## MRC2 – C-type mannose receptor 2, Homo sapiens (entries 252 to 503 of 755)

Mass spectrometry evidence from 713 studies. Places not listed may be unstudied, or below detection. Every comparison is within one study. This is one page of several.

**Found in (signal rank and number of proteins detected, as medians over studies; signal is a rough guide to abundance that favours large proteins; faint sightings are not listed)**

- patient-derived glioblastoma cells | no. 2000 of 4100 (1 study)
- lung | no. 2000 of 4000 (8 studies, middle half 1100 to 2000)
- esophagus | no. 2300 of 5800 (3 studies, 360 to 3800)
- visceral adipose tissue | no. 1500 of 2300 (1 study)
- skull | no. 2000 of 4200 (2 studies, 1800 to 2300)
- Mono-Mac-6 cells | no. 2400 of 6000 (1 study)
- head and neck squamous cell carcinoma tumor | no. 3000 of 9200 (1 study)
- medulloblastoma tumor | no. 2900 of 8300 (1 study)
- iPSC-derived macrophages | no. 3100 of 9100 (1 study)
- aortic endothelial cells | no. 2500 of 6100 (2 studies)
- ileum | no. 1900 of 3500 (1 study)
- monocyte-derived macrophages | no. 2500 of 5900 (3 studies, 2300 to 3800)
- WPMY-1 cells | no. 1800 of 3100 (1 study)
- C-28/I2 cells | no. 2000 of 3800 (1 study)
- oral squamous cell carcinoma | no. 2200 of 4600 (1 study)
- femoral artery | no. 2000 of 3600 (1 study)
- epithelial cells | no. 1800 of 2900 (1 study)
- KBM-7 cells | no. 2900 of 7500 (1 study)
- iPSC-derived midbrain progenitor cells | no. 2700 of 6700 (1 study)
- exocrine pancreas parenchyma | no. 1700 of 2500 (1 study)
- cortical organoids | no. 2300 of 4900 (3 studies, 1100 to 3300)
- kidney tubulointerstitium | no. 2800 of 6800 (1 study)
- pancreatic cancer cell lines | no. 2000 of 3500 (1 study)
- subcutaneous adipose tissue | no. 2100 of 3900 (3 studies, 1600 to 2100)
- colorectal tumor | no. 2100 of 4000 (5 studies, 1500 to 3200)
- giant cell tumor of bone cells | no. 2800 of 7000 (1 study)
- keratinocytes | no. 2100 of 3800 (1 study)
- iPSC-derived neuronal cells | no. 3000 of 7600 (1 study)
- left ventricle | no. 2500 of 5600 (4 studies, 2400 to 3500)
- epithelium overlying fibroblastic foci | no. 1700 of 2500 (1 study)
- osteosarcoma cells | no. 2900 of 7100 (1 study)
- MD55A3 cells | no. 3000 of 7700 (1 study)
- OV231 cells | no. 2900 of 7200 (1 study)
- tumor pericytes | no. 2600 of 5600 (1 study)
- ovarian carcinoma | no. 2300 of 4400 (1 study)
- cardiac microtissue | no. 2000 of 3300 (1 study)
- carotid atherosclerotic plaque | no. 2300 of 4400 (1 study)
- MO3.13 cells | no. 1900 of 3200 (1 study)
- A549-ACE2 cells | no. 2700 of 6300 (1 study)
- myocardium | no. 2700 of 6000 (1 study)
- kidney | no. 2200 of 3900 (3 studies, 2100 to 2300)
- brain organoids (Homo sapiens with Oropouche virus) | no. 2500 of 5200 (1 study)
- HPNE cells | no. 2400 of 4900 (1 study)
- CD4+CCR6+ T cells | no. 2400 of 5000 (1 study)
- liver sinusoidal endothelial cells | no. 2900 of 6800 (1 study)
- RD cells | no. 3100 of 7700 (2 studies, 1700 to 4500)
- HUVEC | no. 3200 of 8500 (3 studies, 3100 to 5000)
- BE(2)-C cells | no. 2100 of 3500 (1 study)
- SK-OV-3 cells | no. 2500 of 4800 (3 studies, 2100 to 2600)
- cardiac endothelial cells | no. 3300 of 8400 (1 study)
- endothelial colony forming cells | no. 3200 of 8300 (1 study)
- HL-60 cells | no. 2700 of 5700 (3 studies, 1700 to 2900)
- NCI-H1650 cells | no. 2100 of 3300 (1 study)
- SK-N-BE(2) cells | no. 2800 of 6000 (1 study)
- Caki-2 cells | no. 2100 of 3300 (1 study)
- interventricular septum | no. 2700 of 5400 (1 study)
- SF188 cells | no. 1900 of 2800 (1 study)
- Burkitt lymphoma tumor | no. 2500 of 4900 (1 study)
- 1321N1 cells | no. 3900 of 11000 (1 study)
- testis | no. 2300 of 3900 (2 studies, 850 to 3800)
- pancreatic tumor epithelium | no. 2100 of 3200 (1 study)
- LM2 cells | no. 3300 of 7400 (1 study)
- U-87 MG cells | no. 2800 of 5400 (2 studies, 1500 to 4100)
- peripheral blood AML blasts | no. 2800 of 5500 (1 study)
- neuroepithelial stem cells | no. 2200 of 3200 (1 study)
- lung endothelial cells | no. 3600 of 8500 (1 study)
- cardiac organoids | no. 2800 of 5200 (2 studies, 2300 to 3300)
- THP-1 macrophages | no. 2900 of 5500 (3 studies, 1300 to 3300)
- blood outgrowth endothelial cells | no. 3500 of 8300 (1 study)
- SEM cells | no. 3500 of 8100 (1 study)
- liver spheroids | no. 3000 of 5900 (1 study)
- QH cells | no. 2400 of 3500 (1 study)
- A549-ACE2 cells (Homo sapiens with Severe acute respiratory syndrome coronavirus 2) | no. 3200 of 6300 (1 study)
- iPSC-derived retinal pigment epithelium | no. 3600 of 7600 (1 study)
- A549 cells (Homo sapiens with Influenza A virus) | no. 3800 of 8600 (3 studies, 3000 to 5300)
- A549 cells | no. 3500 of 7200 (19 studies, middle half 2300 to 4200)
- transplanted colon organoids | no. 3400 of 6700 (1 study)
- brain microvascular endothelial cells | no. 2800 of 4600 (2 studies, 2400 to 3200)
- skeletal muscle | no. 2800 of 4400 (2 studies, 2600 to 2900)
- brain | no. 3300 of 6300 (1 study)
- T24 cells | no. 3700 of 7700 (2 studies, 3600 to 3700)
- retinal pigment epithelium | no. 3500 of 7100 (1 study)
- lung microvascular endothelial cells | no. 2800 of 4600 (1 study)
- H1299 cells | no. 3600 of 7300 (3 studies, 2600 to 5000)
- Jurkat cells | no. 3700 of 7600 (2 studies, 1900 to 5500)
- PLB-985 cells | no. 3200 of 5900 (1 study)
- A375 cells | no. 3300 of 6000 (7 studies, 1800 to 5100)
- pancreas | no. 3400 of 6400 (3 studies, 2700 to 3500)
- HEK293 cells | no. 4000 of 8600 (4 studies, 2900 to 5600)
- endometrium | no. 2700 of 4000 (1 study)
- A549 cells (Homo sapiens with Influenza B virus) | no. 3100 of 5300 (1 study)
- NBL-S cells | no. 2700 of 3900 (1 study)
- induced neurons | no. 3900 of 8100 (2 studies, 3500 to 4300)
- peripheral blood leukemia cells | no. 3300 of 5600 (3 studies, 2900 to 3500)
- HCT116 cells | no. 4000 of 8200 (2 studies, 3900 to 4000)
- A549 cells (Homo sapiens with Human adenovirus C serotype 5) | no. 3300 of 5600 (1 study)
- MEL202 R625G-DEG cells | no. 4000 of 7900 (1 study)
- T-ALL cells | no. 3900 of 7500 (1 study)
- A1847 cells | no. 3000 of 4400 (1 study)
- soleus muscle | no. 3100 of 4700 (2 studies, 2500 to 3700)
- GAMG cells | no. 3700 of 6600 (1 study)
- skin organoid epidermis | no. 3800 of 7100 (1 study)
- PNT1A cells | no. 3300 of 5300 (1 study)
- kidney endothelial cells | no. 4200 of 8500 (1 study)
- skin tumor | no. 3700 of 6500 (1 study)
- AC16 cells (Homo sapiens with Severe acute respiratory syndrome coronavirus 2) | no. 3000 of 4400 (1 study)
- cancer cell lines | no. 3900 of 6900 (2 studies, 3800 to 3900)
- KYSE-270 cells | no. 4200 of 8300 (1 study)
- PANC-1 cells | no. 4000 of 7200 (4 studies, 2800 to 4300)
- brain endothelial cells | no. 4400 of 8500 (1 study)
- SUM159PT cells | no. 3500 of 5600 (3 studies, 660 to 4200)
- CD4+ T cells | no. 4200 of 7700 (1 study)
- liver | no. 3700 of 5900 (4 studies, 970 to 4900)
- SW480 cells | no. 3900 of 6500 (3 studies, 3800 to 5700)
- PC-3 cells | no. 4000 of 6900 (3 studies, 2300 to 4200)
- THP-1 cells (Homo sapiens with Semliki Forest virus) | no. 3400 of 4900 (1 study)
- NCI-H2030 cells | no. 3900 of 6200 (1 study)
- Merkel cell carcinoma xenograft tumor (Homo sapiens with Mus musculus) | no. 5100 of 11000 (1 study)
- MDA-MB-231-LM2 cells | no. 3700 of 5600 (1 study)
- Ewing sarcoma xenograft tumors (Homo sapiens with Mus musculus) | no. 3700 of 5600 (1 study)
- LGG275 astrocytoma cells | no. 3700 of 5300 (1 study)
- MDA-MB-231 cells | no. 4200 of 6600 (11 studies, middle half 1700 to 4800)
- HEK293T cells | no. 4200 of 6800 (8 studies, middle half 3300 to 5300)
- telencephalic organoids | no. 3900 of 5900 (1 study)
- exocrine pancreas | no. 4300 of 6700 (1 study)
- MOLT-4 cells | no. 4100 of 6100 (1 study)
- jejunal mucosa | no. 4200 of 6400 (1 study)
- SNU-423 cells | no. 4300 of 6600 (1 study)
- A2780 cells | no. 4600 of 7600 (2 studies, 4400 to 4800)
- neural progenitor cells | no. 4600 of 7300 (3 studies, 1100 to 5100)
- induced pluripotent stem cells | no. 4800 of 7800 (7 studies, 3600 to 6100)
- iPSC-derived neurons | no. 4500 of 6900 (3 studies, 1900 to 4600)
- HAP1 cells | no. 4700 of 7400 (4 studies, 3800 to 5300)
- urothelial cells | no. 4800 of 7500 (1 study)
- THP-1 macrophages (Homo sapiens with Vaccinia virus) | no. 4700 of 7200 (1 study)
- Ishikawa cells | no. 4600 of 6800 (1 study)
- NB1 cells | no. 5100 of 8300 (2 studies, 4000 to 6200)
- urothelial cells (Homo sapiens with BK polyomavirus) | no. 4800 of 7500 (1 study)
- BLM cells | no. 5100 of 7700 (1 study)
- cultured cancer cells | no. 5300 of 8300 (1 study)
- microglia | no. 5000 of 7200 (1 study)
- NALM-6 cells | no. 5700 of 8100 (1 study)
- Mast97 cells | no. 6000 of 8700 (1 study)

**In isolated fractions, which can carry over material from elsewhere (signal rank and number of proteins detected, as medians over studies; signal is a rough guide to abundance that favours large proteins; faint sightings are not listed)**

- THP-1 cells, cell surface | no. 8 of 540 (1 study)
- HFFF-TERT fibroblasts, cell surface | no. 29 of 1900 (2 studies, 22 to 36)
- pancreatic stellate cells, cell surface | no. 35 of 1800 (1 study)
- HF-TERT fibroblasts, cell surface (Homo sapiens with human cytomegalovirus) | no. 42 of 1700 (1 study)
- PANC-1 cells, culture medium | no. 85 of 1600 (3 studies, 76 to 320)
- SH-SY5Y cells, cell surface | no. 120 of 2300 (1 study)
- SEM cells, cell surface | no. 130 of 2400 (1 study)
- MDA-MB-231 cells, exosomes | no. 64 of 530 (1 study)
- cerebrospinal fluid, extracellular vesicles | no. 68 of 470 (1 study)
- myoblasts, membranes | no. 180 of 3000 (1 study)
- fibroblasts, organelles (Homo sapiens with Murine respirovirus) | no. 290 of 6700 (1 study)
- MIA PaCa-2 cells, cell surface | no. 130 of 1300 (1 study)
- PANC-1 cells, cell surface | no. 140 of 1400 (1 study)
- fibroblasts, organelles | no. 310 of 6700 (1 study)
- N/TERT keratinocytes, cell surface | no. 210 of 2800 (1 study)
- MRC-5 cells, membranes | no. 220 of 2800 (1 study)
- BV-173 cells, cell surface | no. 210 of 2500 (1 study)
- engineered vascular tissue, soluble extract | no. 410 of 8100 (1 study)
- rhabdomyosarcoma cells, membranes | no. 270 of 3300 (1 study)
- fibroblasts, mitochondria | no. 240 of 2300 (1 study)
- retinal pigment epithelium, mitochondria-enriched fraction | no. 320 of 4100 (1 study)
- HaCaT cells, cell surface | no. 160 of 1100 (1 study)
- iPSC-derived astrocytes, extracellular vesicles (Homo sapiens with JC polyomavirus) | no. 300 of 3600 (1 study)
- bone marrow mesenchymal stromal cells, culture medium | no. 230 of 1900 (1 study)
- TOM-1 cells, cell surface | no. 260 of 2300 (1 study)
- mesenchymal stem cells, culture medium | no. 180 of 950 (1 study)
- cancer-associated fibroblasts, culture medium | no. 120 of 440 (1 study)
- trophectoderm stem cells, cell surface | no. 200 of 1000 (1 study)
- fibroblasts, culture medium | no. 230 of 1300 (1 study)
- lung adenocarcinoma cell lines, membranes | no. 300 of 2200 (1 study)
- ASC52telo cells, extracellular vesicles | no. 390 of 3700 (1 study)
- mesenchymal stromal cells, extracellular vesicles | no. 310 of 2200 (1 study)
- iPSC-derived astrocytes, extracellular vesicles | no. 400 of 3600 (1 study)
- adipose-derived stem cells, culture medium | no. 180 of 700 (1 study)
- adipocytes, culture medium | no. 280 of 1600 (1 study)
- engineered vascular tissue, ECM-enriched extract (guanidine) | no. 630 of 7800 (1 study)
- dental pulp stem cells, culture medium | no. 340 of 2300 (1 study)
- MIA PaCa-2 cells, culture medium | no. 240 of 1100 (1 study)
- HPDE cells, culture medium | no. 330 of 2000 (1 study)
- stem cells from human exfoliated deciduous teeth, culture medium | no. 360 of 2100 (1 study)
- myotubes, culture medium | no. 390 of 2500 (1 study)
- bone marrow mesenchymal stem cells, culture medium | no. 250 of 870 (1 study)
- REH cells, cell surface | no. 400 of 2300 (1 study)
- placental mesenchymal stromal cells, extracellular vesicles | no. 250 of 880 (1 study)
- SH-SY5Y cells, plasma membrane | no. 570 of 4600 (1 study)
- glioblastoma cells, culture medium | no. 430 of 2400 (1 study)
- pancreatic stellate cells, culture medium | no. 300 of 1100 (1 study)
- HS-5 cells, culture medium | no. 390 of 1900 (1 study)
- glomerulus, cellular fraction | no. 430 of 2300 (1 study)
- keratinocytes, culture medium | no. 370 of 1600 (1 study)
- 3D bone model, culture medium | no. 450 of 2300 (1 study)
- glioblastoma cells, mitochondria-associated membranes | no. 820 of 7500 (1 study)
- brain microvascular endothelial cells, extracellular vesicles | no. 370 of 1500 (1 study)
- fibroblasts, mitochondria-enriched membranes | no. 530 of 3100 (1 study)
- foreskin fibroblasts, cytoplasm | no. 760 of 5900 (1 study)
- MOLM-14 cells, extracellular vesicles | no. 530 of 2800 (1 study)
- trophectoderm stem cells, nanovesicles | no. 450 of 2100 (1 study)
- pancreatic cancer cell lines, cell surface | no. 600 of 3600 (1 study)
- MHCC97L cells, extracellular vesicles | no. 420 of 1500 (1 study)
- iPSC-derived astrocytes, culture medium | no. 610 of 3100 (1 study)
- blood plasma, depleted of abundant proteins | no. 570 of 2600 (2 studies, 410 to 740)
- breast adipose tissue, extracellular vesicles | no. 540 of 2300 (1 study)
- appendix, lysosome-enriched fraction | no. 530 of 2100 (1 study)
- kidney organoids, cellular fraction | no. 750 of 4100 (1 study)
- SK-N-AS cells, plasma membrane | no. 790 of 4400 (1 study)
- virions (Human betaherpesvirus 5 with Homo sapiens) | no. 650 of 2800 (1 study)
- A549 cells, early endosomes (Homo sapiens with Influenza A virus) | no. 1100 of 7400 (1 study)
- fibroblasts, nucleus | no. 1100 of 6600 (1 study)
- HEK293T cells, extracellular vesicles | no. 680 of 2500 (1 study)
- SUP-B15 cells, cell surface | no. 670 of 2300 (1 study)
- fibroblasts, nucleus (Homo sapiens with Murine respirovirus) | no. 1200 of 6600 (1 study)
- NLF cells, plasma membrane | no. 990 of 4300 (1 study)
- metastatic melanoma tissue, extracellular vesicles | no. 1200 of 6000 (1 study)
- SW480 cells, culture medium | no. 1300 of 5100 (1 study)
- IMR-90 cells, soluble fraction | no. 1900 of 7100 (1 study)
- A549 cells, late endosomes (Homo sapiens with Influenza A virus) | no. 1900 of 7200 (1 study)

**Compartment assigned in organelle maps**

- plasma membrane | U2OS cells
- Golgi apparatus, including endosome and lysosome | HCC827 cells, MCF7 cells, U251 cells

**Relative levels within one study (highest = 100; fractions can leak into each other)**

- autonomic ganglia cancer cell lines 100, central nervous system cancer cell lines 89, thyroid cancer cells 69, bone cancer cell lines 58, down to prostate cancer cell lines 6
- MDA-MB-157 cells 100, HCC1143 cells 27, HCC38 cells 23, SUM149PT cells 18, down to T47D cells 10
- BT-549 cells 100, MDA-MB-231 cells 88, HCC1599 cells 56, HCC1937 cells 32, down to MDA-MB-453 cells 18
- hepatic stellate cells 100, liver sinusoidal endothelial cells 4, Kupffer cells 1
- foreskin fibroblasts 100, embryoid bodies 23, induced pluripotent stem cells 10
- foreskin fibroblasts 100, embryoid bodies 42, embryonic stem cells 29
- foreskin fibroblasts 100, embryoid bodies 24, embryonic stem cells 21
- Caki-2 cells 100, Caki-1 cells 37, ACHN cells 21
- SEM cells cell surface 100, TOM-1 cells cell surface 48, BV-173 cells cell surface 40, REH cells cell surface 24, down to BEL-1 cells cell surface 1
- OCI-AML3 cells 100, MM1 cells 33, ME-1 cells 27, MV4-11 cells 25, down to OCI-AML5 cells 1
- RPMI-7951 cells 100, A375 cells 20, G-361 cells 5, SK-MEL-1 cells 2, down to SK-MEL-3 cells 1
- ALL-SIL cells 100, SEM cells 85, Kasumi-10 cells 83, RPMI-8402 cells 54, down to TANOUE cells 15
- KYSE-270 cells 100, COR-L24 cells 1
- foreskin fibroblasts 100
- iPSC-derived endothelial cells 100, HUVEC 17, induced pluripotent stem cells 6
- fractions of trophectoderm stem cells: nanovesicles 100, extracellular vesicles 33, whole 32
- SK-N-AS cells 100, CAL-33 cells 21, HEK293T cells 13, Jurkat cells 10
- skull 100, pelvis 43, vertebra 38
- stromal vascular fraction 100, white adipose tissue 50, adipocytes 20
- U2OS cells 100, RPE1 cells 84, HEK293T cells 10, HCT116 cells 6
- SNU-182 cells 100, PH5CH hepatocytes 21, HLE cells 8, HuH-6 cells 7, down to SNU-387 cells 1
- cancer-associated fibroblasts culture medium 100, lung cancer cell lines culture medium 72, colorectal cancer cell lines culture medium 43, pancreatic cancer cell lines culture medium 40
- MIA PaCa-2 cells 100, PANC-1 cells 78, HPAC cells 13, SW1990 cells 9, down to AsPC-1 cells 2
- U2OS cells 100, A549 cells 27, Jurkat cells 8, GAMG cells 8, down to LNCaP cells 1
- SNU-182 cells 100, PH5CH cells 21, HLE cells 8, Huh-6 cells 7, down to SNU-387 cells 1
- NCI-H23 cells culture medium 100, NCI-H1975 cells culture medium 60, NCI-H1437 cells culture medium 27
- astrocytes 100, GIN8 cells 66, GIN28 cells 53, GIN31 cells 29
- GIN8 cells membranes 100, astrocytes membranes 95, GIN28 cells membranes 69, GIN31 cells membranes 39
- NOMO-1 cells 100, MOLM-16 cells 13, K562 cells 9

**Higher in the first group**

- 6 Gy irradiation (48 h) vs untreated, in PBRM1 knockout cells, in human 1BR3-hTERT immortalized fibroblasts: 1.9× (n=2)
- 100 µM paraquat (24 h) vs untreated, in primary human brain microvascular endothelial cells expanded in culture: 6.7× (n=3)